# RTKN Rhotekin, Homo sapiens (entries 1 to 171 of 343)

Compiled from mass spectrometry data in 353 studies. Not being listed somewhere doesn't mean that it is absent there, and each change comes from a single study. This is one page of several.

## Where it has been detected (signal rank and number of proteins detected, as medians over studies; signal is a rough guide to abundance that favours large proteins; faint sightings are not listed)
• HCT-15 cells — rank 480 of 5400 (1 study)
• ovarian clear cell carcinoma cells — rank 1000 of 6100 (1 study)
• Flp-In 293 cells — rank 1100 of 7700 (1 study)
• bronchial epithelial cells (Homo sapiens with Severe acute respiratory syndrome coronavirus 2) — rank 980 of 5400 (1 study)
• SK-MEL-239 cells — rank 1000 of 4700 (1 study)
• bronchial epithelial cells — rank 1100 of 5500 (1 study)
• bronchial epithelial cells (Homo sapiens with Severe acute respiratory syndrome-related coronavirus) — rank 1100 of 5400 (1 study)
• SNU-C5 cells (Homo sapiens with Escherichia coli) — rank 1500 of 9100 (1 study)
• HEK293 Flp-In cells — rank 1500 of 8400 (1 study)
• urothelial cells — rank 1400 of 7500 (1 study)
• urothelial cells (Homo sapiens with BK polyomavirus) — rank 1400 of 7500 (1 study)
• SNU-C5 cells — rank 1500 of 8000 (1 study)
• BEAS-2B cells — rank 530 of 970 (1 study)
• epidermal keratinocytes — rank 660 of 1300 (1 study)
• A-498 cells — rank 1600 of 7400 (1 study)
• HaCaT cells (Homo sapiens with Human alphaherpesvirus 1) — rank 1500 of 5800 (1 study)
• VL-17A cells — rank 1600 of 6100 (1 study)
• jejunal enteroids — rank 1700 of 6700 (1 study)
• LS180 cells — rank 2100 of 11000 (1 study)
• liver spheroids — rank 1600 of 5900 (1 study)
• trophectoderm-like cells — rank 2000 of 8600 (1 study)
• OE33 cells — rank 1600 of 5500 (1 study)
• Hep3B2.1-7 cells — rank 1700 of 6600 (1 study)
• luminal progenitor cells — rank 1700 of 5800 (1 study)
• HaCaT cells — rank 1800 of 7100 (4 studies, 1500 to 4400)
• kidney — rank 1800 of 6400 (1 study)
• tumor — rank 1900 of 6200 (1 study)
• enteroids — rank 1900 of 6300 (1 study)
• kidney tubulointerstitium — rank 2000 of 6800 (1 study)
• kidney tubular epithelial cells — rank 2400 of 9200 (1 study)
• SCaBER cells — rank 1800 of 5400 (1 study)
• SUIT-2.028 cells — rank 1100 of 1700 (1 study)
• SW480 cells — rank 2200 of 7400 (6 studies, 1700 to 3200)
• DU145 cells — rank 2000 of 6200 (2 studies, 1700 to 2400)
• Caco-2 cells — rank 1900 of 5200 (5 studies, 1200 to 4500)
• keratinocytes — rank 1700 of 4100 (6 studies, 810 to 2000)
• JHOC-5 cells — rank 2200 of 6900 (2 studies, 1400 to 3000)
• SW620 cells — rank 2200 of 6800 (3 studies, 2100 to 3500)
• NT2-D1 cells — rank 1800 of 4800 (1 study)
• kidney tubules — rank 1900 of 5000 (1 study)
• KYSE-270 cells — rank 2400 of 8300 (1 study)
• prostate cancer cells — rank 2700 of 9600 (1 study)
• NCI-H2030 cells — rank 2000 of 5600 (2 studies, 1500 to 2600)
• SCC13 cells — rank 1800 of 4400 (1 study)
• cancer cell lines — rank 2300 of 6900 (2 studies, 1400 to 3200)
• Calu-3 cells (Homo sapiens with Severe acute respiratory syndrome coronavirus 2) — rank 2400 of 7400 (4 studies, 1600 to 2900)
• intestinal organoid monolayers (Homo sapiens with microbial community) — rank 2200 of 6300 (1 study)
• Caco-2 cells (Homo sapiens with Severe acute respiratory syndrome coronavirus 2) — rank 2000 of 5100 (4 studies, 1900 to 2900)
• HGEK-16 gingival keratinocytes (Homo sapiens with Aggregatibacter actinomycetemcomitans) — rank 1600 of 3300 (1 study)
• NCI-H23 cells — rank 2200 of 6100 (2 studies, 890 to 3500)
• intestinal epithelial cell monolayers — rank 2100 of 5500 (1 study)
• HPDE cells — rank 1500 of 2500 (1 study)
• articular chondrocytes — rank 2500 of 7200 (1 study)
• limbal epithelial stem cells — rank 1900 of 4100 (1 study)
• organotypic epidermis — rank 2400 of 6700 (1 study)
• SK-BR-3 cells — rank 2200 of 5700 (2 studies, 2100 to 2300)
• lung tumor — rank 2500 of 6800 (2 studies, 1800 to 3100)
• colorectal tumor — rank 2700 of 8000 (2 studies, 2300 to 3000)
• renal proximal tubular epithelial cells — rank 2600 of 7500 (1 study)
• SW480 and SW620 cells — rank 1800 of 3700 (1 study)
• NCI-H292 cells — rank 2300 of 6000 (1 study)
• HBEC3-KT cells — rank 2000 of 4600 (1 study)
• MDA-MB-468 cells — rank 2400 of 6200 (4 studies, 1400 to 3100)
• OE19 cells — rank 1700 of 3200 (1 study)
• HepaRG cells — rank 1500 of 2400 (1 study)
• HGEK-16 gingival keratinocytes (Homo sapiens with Aggregatibacter aphrophilus) — rank 1800 of 3300 (1 study)
• low-grade serous ovarian cancer cells — rank 1800 of 3400 (1 study)
• SiHa cells (Homo sapiens with Human papillomavirus type 16) — rank 1900 of 3900 (1 study)
• renal proximal tubular epithelial cells (Homo sapiens with BK polyomavirus) — rank 2700 of 7500 (1 study)
• LS174T cells — rank 2400 of 6000 (1 study)
• colorectal cancer organoids — rank 2500 of 6200 (1 study)
• RKO cells — rank 2500 of 5900 (7 studies, 1400 to 2800)
• N/TERT keratinocytes — rank 2200 of 4700 (1 study)
• HGEK-16 gingival keratinocytes (Homo sapiens with Aggregatibacter aphrophilus with Aggregatibacter actinomycetemcomitans) — rank 1800 of 3300 (1 study)
• Panc-1 cells — rank 2600 of 6600 (5 studies, 800 to 3400)
• jejunal enterocytes — rank 2500 of 6200 (1 study)
• MCF10A cells — rank 2600 of 6800 (6 studies, 860 to 4600)
• pancreatic islets — rank 2200 of 4700 (1 study)
• MCF-7 cells — rank 2700 of 6900 (12 studies, middle half 2300 to 3500)
• PSN1 cells — rank 3100 of 8900 (1 study)
• EGI-1 cells — rank 2500 of 5800 (1 study)
• HCT116 cells — rank 2600 of 6000 (24 studies, middle half 2300 to 2800)
• brain — rank 2600 of 6300 (1 study)
• low-grade serous ovarian carcinoma cell lines — rank 2500 of 5500 (1 study)
• cultured breast cell line — rank 2800 of 6900 (1 study)
• substantia nigra — rank 2400 of 5200 (1 study)
• Calu-3 cells — rank 2900 of 7400 (2 studies)
• induced pluripotent stem cells — rank 3000 of 7700 (14 studies, middle half 2700 to 3500)
• SW1463 cells — rank 3100 of 8600 (1 study)
• skin — rank 2400 of 4800 (1 study)
• skin organoid epidermis — rank 2900 of 7100 (1 study)
• head and neck squamous cell carcinoma tumor — rank 3400 of 9200 (1 study)
• LNCaP AI cells — rank 2900 of 6700 (1 study)
• HepG2 cells — rank 3000 of 7200 (15 studies, middle half 2400 to 3900)
• kidney cortex — rank 2400 of 4600 (2 studies, 2100 to 2700)
• white matter — rank 2100 of 3600 (3 studies, 1400 to 2300)
• primary hepatocytes — rank 2600 of 5400 (2 studies, 2100 to 3100)
• Merkel cell carcinoma xenograft tumor (Homo sapiens with Mus musculus) — rank 3700 of 11000 (1 study)
• Ishikawa cells — rank 2600 of 5400 (2 studies, 2100 to 3200)
• AGS cells — rank 2600 of 5300 (3 studies, 2000 to 2900)
• cervical squamous cell carcinoma cells — rank 2900 of 6300 (1 study)
• GP2d cells — rank 2900 of 6200 (1 study)
• HGEK-16 gingival keratinocytes — rank 2000 of 3100 (1 study)
• hepatocytes — rank 2400 of 4200 (2 studies, 1900 to 2900)
• OECM-1 cells — rank 3000 of 6700 (1 study)
• Huh7 cells (Homo sapiens with Severe acute respiratory syndrome coronavirus 2) — rank 2400 of 4200 (1 study)
• Huh7 cells — rank 3300 of 7800 (6 studies, 2200 to 4400)
• A2780 cells — rank 3300 of 7300 (3 studies, 600 to 3400)
• patient-derived tumoroids — rank 3100 of 6600 (1 study)
• NCI-H1568 cells — rank 3200 of 7200 (1 study)
• LS1034 cells — rank 3400 of 7900 (1 study)
• embryonic stem cells — rank 3300 of 7200 (5 studies, 2300 to 4800)
• BT-20 cells — rank 3500 of 8100 (1 study)
• AsPC-1 cells — rank 2800 of 5300 (2 studies, 2400 to 3300)
• jejunal mucosa — rank 3100 of 6400 (1 study)
• LNCaP cells — rank 3100 of 6500 (4 studies, 2900 to 3800)
• glioblastoma cells — rank 2300 of 3600 (1 study)
• Panc 10.05 cells — rank 2900 of 5500 (1 study)
• RCC4 cells — rank 3100 of 6300 (1 study)
• breast — rank 3000 of 5900 (1 study)
• embryoid bodies — rank 3300 of 7200 (1 study)
• H9 embryonic stem cells — rank 2700 of 4600 (1 study)
• midbrain organoids — rank 3100 of 6300 (1 study)
• oral squamous cell carcinoma — rank 2700 of 4600 (1 study)
• DLD-1 cells — rank 2700 of 4600 (7 studies, 1600 to 3500)
• NCI-H660 cells — rank 3800 of 9500 (1 study)
• MDA-MB-231 cells — rank 3200 of 6400 (5 studies, 2000 to 5400)
• HK-2 cells (Homo sapiens with Severe acute respiratory syndrome coronavirus 2) — rank 2600 of 4300 (1 study)
• PC-3 cells — rank 3200 of 6300 (4 studies, 2700 to 3500)
• prostate cancer organoids — rank 3400 of 7100 (1 study)
• A431 cells — rank 3600 of 8000 (2 studies, 3500 to 3700)
• A431/CCKBR cells — rank 2400 of 3500 (1 study)
• 22Rv1 cells — rank 3100 of 6000 (3 studies, 3000 to 4000)
• OV81.2 cells — rank 3500 of 7200 (1 study)
• hESC-derived organoids — rank 3500 of 7200 (1 study)
• HT-29 cells — rank 3700 of 8300 (4 studies, 3000 to 5400)
• T47D cells — rank 3200 of 5900 (3 studies, 1700 to 3200)
• breast tumor — rank 3100 of 5700 (2 studies)
• Mast97 cells — rank 3900 of 8700 (1 study)
• liver — rank 3200 of 6000 (4 studies, 1200 to 4700)
• naive pluripotent stem cells — rank 2700 of 4300 (1 study)
• pluripotent stem cells — rank 3200 of 5600 (1 study)
• entorhinal cortex — rank 2900 of 4800 (1 study)
• IGROV1 cells — rank 3000 of 5200 (1 study)
• ARPE-19 cells — rank 3800 of 8300 (1 study)
• MAST109 cells — rank 3900 of 8700 (1 study)
• Huh7 cells (Homo sapiens with MERS coronavirus) — rank 3500 of 6900 (1 study)
• skin tumor — rank 3400 of 6500 (1 study)
• SNU-423 cells — rank 3400 of 6600 (1 study)
• KCNR cells — rank 4000 of 8700 (1 study)
• iPSC-derived cardiomyocytes — rank 3400 of 6500 (3 studies, 2400 to 5500)
• SU.86.86 cells — rank 3800 of 7900 (1 study)
• craniopharyngioma — rank 3100 of 5300 (1 study)
• proximal tubular epithelial cells — rank 3500 of 6400 (1 study)
• 1321N1 cells — rank 4500 of 11000 (1 study)
• gastric cancer cell lines — rank 3800 of 7500 (1 study)
• prefrontal cortex — rank 4000 of 8500 (1 study)
• COR-L24 cells — rank 4000 of 8500 (1 study)
• foreskin fibroblasts — rank 4200 of 9000 (1 study)
• induced hepatocytes — rank 3400 of 5900 (1 study)
• T-REx-293 cells — rank 4200 of 8900 (1 study)
• PNT1A cells — rank 3200 of 5300 (1 study)
• hippocampus — rank 3200 of 5300 (1 study)
• OKF6/TERT1 cells — rank 2900 of 4100 (1 study)
• colon cancer cells — rank 3500 of 6100 (1 study)
• Huh7 cells (Homo sapiens with SARS coronavirus) — rank 3600 of 6500 (1 study)
• A375 cells — rank 4100 of 8000 (3 studies, 3900 to 4800)
• KM12L4a cells — rank 3400 of 5600 (1 study)
• ovarian carcinoma — rank 3100 of 4400 (1 study)
• lung — rank 4600 of 9800 (2 studies, 4200 to 5000)
• HEK293 cells — rank 4000 of 7200 (13 studies, middle half 3400 to 4800)